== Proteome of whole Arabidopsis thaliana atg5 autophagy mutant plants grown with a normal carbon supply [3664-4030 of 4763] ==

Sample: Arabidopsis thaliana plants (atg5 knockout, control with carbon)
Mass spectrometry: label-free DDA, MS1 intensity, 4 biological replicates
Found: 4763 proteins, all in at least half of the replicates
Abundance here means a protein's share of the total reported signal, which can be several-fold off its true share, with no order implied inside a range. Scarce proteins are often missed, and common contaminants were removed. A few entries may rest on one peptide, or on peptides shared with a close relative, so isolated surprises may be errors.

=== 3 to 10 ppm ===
gene,description
ABCG35,ABC transporter G family member 35
At1g04700,PB1 domain-containing protein tyrosine kinase
At1g14345,NAD(P)-linked oxidoreductase superfamily protein
At2g29290,Tropinone reductase homolog At2g29290
At3g05520,F-actin-capping protein subunit alpha
AT3G13740.3,
At5g09450,"Pentatricopeptide repeat-containing protein At5g09450, mitochondrial"
CYP18-2,Peptidyl-prolyl cis-trans isomerase CYP18-2
NOB1,RNA-binding NOB1-like protein
OEP80,"Outer envelope protein 80, chloroplastic"
PAE7,Pectin acetylesterase 7
PDF2.3,Defensin-like protein 1
PGR5,"Protein PROTON GRADIENT REGULATION 5, chloroplastic"
PVA22,Vesicle-associated protein 2-2
RABA1C,Ras-related protein RABA1c
RPI1,Probable ribose-5-phosphate isomerase 1
SYD,Chromatin structure-remodeling complex protein SYD
TAA1,L-tryptophan--pyruvate aminotransferase 1
VSR1,Vacuolar-sorting receptor 1
WDR26,WD repeat-containing protein 26 homolog

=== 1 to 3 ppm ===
gene,description
2ODDC23.2,Homoarginine-6-hydroxylase 2-ODD-C23.2
4CL2,4-coumarate--CoA ligase 2
AAE6,Probable acyl-activating enzyme 6
ABC1K8,"Protein ACTIVITY OF BC1 COMPLEX KINASE 8, chloroplastic"
ABCB21,ABC transporter B family member 21
ABCD1,ABC transporter D family member 1
ABCG38,ABC transporter G family member 38
ACP3,"Acyl carrier protein 3, chloroplastic"
ACT12,Actin-12
ACX2,"Acyl-coenzyme A oxidase 2, peroxisomal"
ADT1,"Arogenate dehydratase/prephenate dehydratase 1, chloroplastic"
AGD12,ADP-ribosylation factor GTPase-activating protein AGD12
AKR4C9,"NADPH-dependent aldo-keto reductase, chloroplastic"
AL7,PHD finger protein ALFIN-LIKE 7
ALF4,Aberrant root formation protein 4
AMSH1,AMSH-like ubiquitin thioesterase 1
APX2,"L-ascorbate peroxidase 2, cytosolic"
ASG2,Protein ALTERED SEED GERMINATION 2
At1g02020,Nitroreductase family protein
At1g02460,(thale cress) hypothetical protein
At1g04340,(thale cress) hypothetical protein
At1g06620,1-aminocyclopropane-1-carboxylate oxidase homolog 1
At1g06760,Histone H1.1
At1g07480,Uncharacterized protein
At1g07700,"Thioredoxin-like 4, chloroplastic"
At1g09794,Cx9C motif-containing protein 4
At1g10310,NADPH-dependent pterin aldehyde reductase
At1g12930,Exportin-1/Importin-beta-like domain-containing protein
At1g14205,Ribosomal L18p/L5e family protein
At1g15790,F7H2.13 protein
At1g18720,At1g18720/F6A14_17
At1g19540,NmrA-like domain-containing protein
At1g21080,At1g21080/T22I11_9
At1g27170,Disease resistance protein
At1g30070,Calcyclin-binding protein
At1g32160,At1g32160/F3C3_6
At1g35190,Fe2OG dioxygenase domain-containing protein
At1g35220,FAM91 carboxy-terminus protein
At1g36320,Uncharacterized protein
At1g42525,Cysteine proteinase superfamily protein
At1g48200,At1g48200
At1g48460,Uncharacterized protein
At1g49975,AT1G49975 protein
At1g50280,BTB/POZ domain-containing protein At1g50280
At1g50570,At1g50570
AT1G51850.2,stress induced factor 2
At1g52510,(thale cress) hypothetical protein
At1g56220,Dormancy-associated protein homolog 3
At1g60770,Large ribosomal subunit protein mL101 (rPPR4)
At1g62600,Flavin-containing monooxygenase FMO GS-OX-like 4
At1g62850,Class I peptide chain release factor
At1g64850,At1g64850/F13O11_15
At1g65020,At1g65020
At1g65220,W2 domain-containing protein
AT1G65540.3,leucine zipper-EF-hand-containing transmembrane protein 2
At1g69360,Uncharacterized protein At1g69360
At1g71170,"Probable 3-hydroxyisobutyrate dehydrogenase-like 2, mitochondrial"
At1g71750,Hypoxanthine-guanine phosphoribosyltransferase
At1g71790,F-actin-capping protein subunit beta
At1g72230,(thale cress) hypothetical protein
At1g76810,Translation initiation factor IF-2 like protein
At1g79260,Peroxynitrite isomerase Rv2717c
At2g03780,At2g03780
At2g12400,Uncharacterized protein At2g12400
AT2G17930.1,
At2g18400,Putative ribosomal protein L6
At2g18510,EMBRYO DEFECTIVE 2444
At2g28430,At2g28430/T1B3.5
AT2G28940.2,
At2g29300,Tropinone reductase homolog At2g29300
AT2G34430.1,"light-harvesting chlorophyll-protein complex II subunit B1, LIGHT-HARVESTING CHLOROPHYLL-PROTEIN COMPLEX II SUBUNIT B1"
At2g39300,(thale cress) hypothetical protein
At2g41600,Mitochondrial glycoprotein family protein
At2g42320,Uncharacterized protein At2g42320
AT2G43230.2,cytosolic ABA receptor kinase 6
At2g43630,Nucleusenvelope protein
At2g46780,RRM domain-containing protein
At2g47060,Probable receptor-like protein kinase At2g47060
At3g04820,Pseudouridine synthase family protein
At3g06035,Uncharacterized GPI-anchored protein At3g06035
At3g07570,Cytochrome b561 and DOMON domain-containing protein At3g07570
At3g08780,AT3g08780/F17O14_25
At3g09580,(thale cress) hypothetical protein
AT3G11950.3,
At3g12010,C18orf8
At3g13990,GBF-interacting protein 1 N-terminal domain-containing protein
At3g15260,Probable protein phosphatase 2C 39
At3g15610,Serine-threonine kinase receptor-associated protein
At3g16760,At3g16760
At3g17780,Endoplasmic reticulum transmembrane protein
At3g19508,LYR motif-containing protein At3g19508
At3g19950,E3 ubiquitin-protein ligase RING1-like
At3g23300,Probable methyltransferase PMT1
At3g26380,Alpha-galactosidase
At3g26760,Alcohol dehydrogenase-like protein
At3g27180,At3g27180
At3g29635,Anthocyanin acyltransferase-like protein
At3g45310,Thiol protease aleurain-like
At3g49320,Metal-dependent protein hydrolase
At3g49725,"GTP-binding protein At3g49725, chloroplastic"
At3g51890,Clathrin light chain 3
At3g52570,AT3g52570/F22O6_50
At3g55605,At3g55605
At3g57790,Polygalacturonase Clade F 8
At3g61490,Polygalacturonase Clade F 9
AT3G61820.1,
At3g62560,small monomeric GTPase
At3g62580,Late embryogenesis abundant protein (LEA) family protein
At4g01290,Conserved Binding of eIF4E 1
At4g10300,(S)-ureidoglycine aminohydrolase cupin domain-containing protein
At4g11860,Uncharacterized protein AT4g11860
AT4G12320.1,"cytochrome P450, family 706, subfamily A, polypeptide 6"
At4g12340,AT4g12340/T4C9_180
At4g12600,Ribosomal protein L7Ae/L30e/S12e/Gadd45 family protein
AT4G14000.1,
At4g15930,Dynein light chain
At4g16770,2-oxoglutarate (2OG) and Fe(II)-dependent oxygenase superfamily protein
At4g20830,Berberine bridge enzyme-like 19
At4g21660,Spliceosome associated protein-like
At4g22490,RCc3-like protein
At4g22530,S-adenosyl-L-methionine-dependent methyltransferases superfamily protein
AT4G22720.1,
AT4G23820.1,
At4g24175,Uncharacterized protein
At4g28410,Root System Architecture 1
At4g28780,GDSL esterase/lipase At4g28780
AT4G29260.1,Vegetative Storage Protein 3
At4g30140,GDSL esterase/lipase At4g30140
At4g31080,"LUNAPARK2.1, LUNAPARK2, LUNAPARK2.2, LUNAPARK A"
At4g31875,Uncharacterized protein
AT4G32210.1,succinate dehydrogenase 3-2
At4g32870,At4g32870
At4g32940,Vacuolar-processing enzyme gamma-isozyme
At4g34150,At4g34150
At4g36750,Probable NAD(P)H dehydrogenase (quinone) FQR1-like 2
At4g37190,Protein misato homolog 1
At4g37660,AT4g37660/F19F18_150
At5g02890,HXXXD-type acyl-transferase family protein
At5g02940,Putative ion channel POLLUX-like 1
At5g03370,acylphosphatase
At5g08180,H/ACA ribonucleoprotein complex subunit 2-like protein
At5g08650,"Translation factor GUF1 homolog, chloroplastic"
At5g10780,ER membrane protein complex subunit 4
At5g14600,tRNA methyltransferase 61
At5g19680,Protein phosphatase 1 regulatory inhibitor subunit PPP1R7 homolog
At5g20550,(thale cress) hypothetical protein
At5g23250,"Succinate--CoA ligase [ADP-forming] subunit alpha-2, mitochondrial"
At5g38660,ACCLIMATION OF PHOTOSYNTHESIS TO ENVIRONMENT
At5g42470,BRISC and BRCA1-A complex member 2
At5g44600,S-adenosyl-L-methionine-dependent methyltransferases superfamily protein
AT5G46020.1,"MUtant, Snc1-Enhancing, 7"
At5g49710,At5g49710
At5g50180,(thale cress) hypothetical protein
At5g58100,Transmembrane protein
At5g58410,E3 ubiquitin-protein ligase listerin
At5g59140,Elongin-C
At5g61910,DCD (Development and Cell Death) domain protein
At5g62290,Chloride conductance regulatory protein ICln
At5g62930,GDSL esterase/lipase At5g62930
At5g63100,S-adenosyl-L-methionine-dependent methyltransferases superfamily protein
AT5G65530.1,Arabidopsis receptor-like cytoplasmic kinase AtRLCK VI_A3
At5g65910,BSD domain-containing protein
ATG8F,Autophagy-related protein 8f
ATL35,Putative RING-H2 finger protein ATL35
ATS3B,Embryo-specific protein ATS3B
BAM5,Beta-amylase 5
BBR,E3 ubiquitin ligase BIG BROTHER-related
BEN1,Protein BRI1-5 ENHANCED 1
BGAL4,Beta-galactosidase 4
BIP3,Heat shock 70 kDa protein BIP3
CAF1-6,Probable CCR4-associated factor 1 homolog 6
CAX1,Vacuolar cation/proton exchanger 1
CB5-A,Cytochrome b5 isoform A
CBP20,Nuclear cap-binding protein subunit 2
CESA3,Cellulose synthase A catalytic subunit 3 [UDP-forming]
CFM2,"CRM-domain containing factor CFM2, chloroplastic"
CHL,Chloroplastic lipocalin
CID7,Polyadenylate-binding protein-interacting protein 7
CK1,Probable choline kinase 1
CLPF,"Clp protease adapter protein ClpF, chloroplastic"
COG2,Conserved oligomeric Golgi complex subunit 2
CPFTSY,"Cell division protein FtsY homolog, chloroplastic"
CPK21,Calcium-dependent protein kinase 21
CPN60B4,"Chaperonin 60 subunit beta 4, chloroplastic"
CPSF100,Cleavage and polyadenylation specificity factor subunit 2
CRR7,"Protein CHLORORESPIRATORY REDUCTION 7, chloroplastic"
CSI1,Protein CELLULOSE SYNTHASE INTERACTIVE 1
CSLB2,Cellulose synthase-like protein B2
CTL1,Chitinase-like protein 1
CTU2,Cytoplasmic tRNA 2-thiolation protein 2
CWINV1,"Beta-fructofuranosidase, insoluble isoenzyme CWINV1"
CXE13,Probable carboxylesterase 13
CYP40,Peptidyl-prolyl cis-trans isomerase CYP40
CYP71A16,Cytochrome P450 71A16
DBR1,Lariat debranching enzyme
DEGP8,"Protease Do-like 8, chloroplastic"
DHFS,Dihydrofolate synthetase
DIN4,"2-oxoisovalerate dehydrogenase subunit beta 2, mitochondrial"
DJA6,"Chaperone protein dnaJ A6, chloroplastic"
DRP1E,Phragmoplastin DRP1E
DUF2,DUF724 domain-containing protein 2
DWA2,WD repeat-containing protein DWA2
ECHIA,"Probable enoyl-CoA hydratase 1, peroxisomal"
EDS1,Protein EDS1
ELP5,Elongator complex protein 5
EXL2,Protein EXORDIUM-like 2
EXLA1,Expansin-like A1
EYA,Protein phosphatase EYA
FAD7,"sn-2 acyl-lipid omega-3 desaturase (ferredoxin), chloroplastic"
FAX1,"Protein FATTY ACID EXPORT 1, chloroplastic"
FAX2,"Protein FATTY ACID EXPORT 2, chloroplastic"
FAX3,"Protein FATTY ACID EXPORT 3, chloroplastic"
FDH,3-ketoacyl-CoA synthase 10
FKBP16-4,"Peptidyl-prolyl cis-trans isomerase FKBP16-4, chloroplastic"
FLA11,Fasciclin-like arabinogalactan protein 11
FOX3,Berberine bridge enzyme-like 5
FTSH11,"ATP-dependent zinc metalloprotease FTSH 11, chloroplastic/mitochondrial"
FTSH4,"ATP-dependent zinc metalloprotease FTSH 4, mitochondrial"
FTSZ2-2,"Cell division protein FtsZ homolog 2-2, chloroplastic"
GH3.5,Indole-3-acetic acid-amido synthetase GH3.5
GLP10,Germin-like protein subfamily 2 member 4
GRF11,14-3-3-like protein GF14 omicron
GSTU18,Glutathione S-transferase U18
HAG3,Elongator complex protein 3
HEI10,E3 ubiquitin-protein ligase CCNB1IP1 homolog
HEN2,DExH-box ATP-dependent RNA helicase DExH10
HMGB5,High mobility group B protein 5
HMT3,Homocysteine S-methyltransferase 3
HOP3,Hsp70-Hsp90 organizing protein 3
HSP70-8,Heat shock 70 kDa protein 8
HXK2,Hexokinase-2
IDN2,Protein INVOLVED IN DE NOVO 2
INVA,"Alkaline/neutral invertase A, mitochondrial"
ISA2,"Isoamylase 2, chloroplastic"
ISA3,"Isoamylase 3, chloroplastic"
KCS4,3-ketoacyl-CoA synthase 4
LBD41,LOB domain-containing protein 41
LCD,L-cysteine desulfhydrase
LPAT2,1-acyl-sn-glycerol-3-phosphate acyltransferase 2
LRR2,Leucine-rich repeat protein 2
LSM7,Sm-like protein LSM7
LTPG31,Non-specific lipid transfer protein GPI-anchored 31
MAEA,Protein MAEA homolog
MCM2,DNA replication licensing factor MCM2
MIC10,MICOS complex subunit MIC10
MIOX2,Inositol oxygenase 2
MOB1B,MOB kinase activator-like 1B
MRF2,MA3 DOMAIN-CONTAINING TRANSLATION REGULATORY FACTOR 2
MSRA3,Peptide methionine sulfoxide reductase A3
MSRB7,Peptide methionine sulfoxide reductase B7
MYB88,Transcription factor MYB88
NAA25,N-terminal acetyltransferase B complex auxiliary subunit NAA25
NAGLU,Alpha-N-acetylglucosaminidase
NAGS2,"Probable amino-acid acetyltransferase NAGS2, chloroplastic"
NCL,Sodium/calcium exchanger NCL
NDB2,"External alternative NAD(P)H-ubiquinone oxidoreductase B2, mitochondrial"
ndhM,"NAD(P)H-quinone oxidoreductase subunit M, chloroplastic"
NFD2,Protein NUCLEAR FUSION DEFECTIVE 2
NOP2A,25S rRNA (cytosine-C(5))-methyltransferase NOP2A
NRP2,NAP1-related protein 2
NSN1,Guanine nucleotide-binding protein-like NSN1
NUDT14,"Nudix hydrolase 14, chloroplastic"
NUDT25,Nudix hydrolase 25
OBAP2A,Oil body-associated protein 2A
OEP64,"Outer envelope protein 64, chloroplastic"
PAO,"Pheophorbide a oxygenase, chloroplastic"
PAP17,Purple acid phosphatase 17
PAT24,Protein S-acyltransferase 24
PBP2,PYK10-binding protein 2
PCMP-H35,Putative pentatricopeptide repeat-containing protein At5g09950
PDAT1,Phospholipid:diacylglycerol acyltransferase 1
PEP,RNA-binding KH domain-containing protein PEPPER
PEX5,Peroxisome biogenesis protein 5
PHT1-1,Inorganic phosphate transporter 1-1
PIP2-4,Probable aquaporin PIP2-4
PLDGAMMA1,Phospholipase D gamma 1
PLGG1,"Plastidal glycolate/glycerate translocator 1, chloroplastic"
PME51,Probable pectinesterase/pectinesterase inhibitor 51
PME57,Putative pectinesterase 57
PMI2,Mannose-6-phosphate isomerase 2
PNG1,Peptide-N(4)-(N-acetyl-beta-glucosaminyl)asparagine amidase
POSF21,Probable transcription factor PosF21
PPD2,"PsbP domain-containing protein 2, chloroplastic"
PPOX2,Pyridoxine/pyridoxamine 5'-phosphate oxidase 2
PRN2,Pirin-like protein 2
PRORP1,"Proteinaceous RNase P 1, chloroplastic/mitochondrial"
PRP40A,Pre-mRNA-processing protein 40A
PSD,Exportin-T
PUB13,U-box domain-containing protein 13
PVA11,Vesicle-associated protein 1-1
PYL2,Abscisic acid receptor PYL2
QQT2,GPN-loop GTPase QQT2
RD19C,Probable cysteine protease RD19C
RDL5,Probable cysteine protease RDL5
RFC4,Replication factor C subunit 4
RLP19,Receptor-like protein 19
RPL10B,Large ribosomal subunit protein uL16y
RPOT1,"DNA-directed RNA polymerase 1, mitochondrial"
RPP0C,Large ribosomal subunit protein uL10x
RPS15D,Small ribosomal subunit protein uS19x
RRP41L,Exosome complex component RRP41-like
RRP46,Exosome complex exonuclease RRP46 homolog
RTNLB5,Reticulon-like protein B5
S-ACP-DES4,"Stearoyl-[acyl-carrier-protein] 9-desaturase 4, chloroplastic"
SAC7,Phosphoinositide phosphatase SAC7
SBT1.8,Subtilisin-like protease SBT1.8
SCL5,Scarecrow-like protein 5
SP1L3,Protein SPIRAL1-like 3
SPI,Protein SPIRRIG
SRF6,Protein STRUBBELIG-RECEPTOR FAMILY 6
SSL10,Protein STRICTOSIDINE SYNTHASE-LIKE 10
STP1,Sugar transport protein 1
STR15,"Rhodanese-like domain-containing protein 15, chloroplastic"
SYP132,Syntaxin-132
SYP32,Syntaxin-32
THA8,"Protein THYLAKOID ASSEMBLY 8, chloroplastic"
TIC56,"Protein TIC 56, chloroplastic"
TIC62,"Protein TIC 62, chloroplastic"
TOL2,TOM1-like protein 2
TOL6,TOM1-like protein 6
TOPP6,Serine/threonine-protein phosphatase PP1 isozyme 6
TPC1,Two pore calcium channel protein 1
TPR2,Topless-related protein 2
TPR4,Topless-related protein 4
TRS120,Trafficking protein particle complex II-specific subunit 120 homolog
TRZ3,"tRNase Z TRZ3, mitochondrial"
TTG1,Protein TRANSPARENT TESTA GLABRA 1
TTM1,Inorganic pyrophosphatase TTM1
UBC14,Ubiquitin-conjugating enzyme E2 14
UBP10,Ubiquitin carboxyl-terminal hydrolase 10
UGD1,UDP-glucose 6-dehydrogenase 1
UGT79B8,UDP-glycosyltransferase 79B8
UGT86A2,UDP-glycosyltransferase 86A2
USPL1,BURP domain protein USPL1
VCR,Varicose-related protein
VHA-c''2,V-type proton ATPase subunit c''2
VHA-d2,V-type proton ATPase subunit d2
VPS24-1,Vacuolar protein sorting-associated protein 24 homolog 1
VPS32.1,Vacuolar protein sorting-associated protein 32 homolog 1
VPS45,Vacuolar protein sorting-associated protein 45 homolog
VSR3,Vacuolar-sorting receptor 3
WCRKC2,"Thioredoxin-like 3-2, chloroplastic"
WDR55,WD repeat-containing protein 55
WHY2,"Single-stranded DNA-binding protein WHY2, mitochondrial"
WPP1,WPP domain-containing protein 1
XCP2,Cysteine protease XCP2
ycf2-A,Protein Ycf2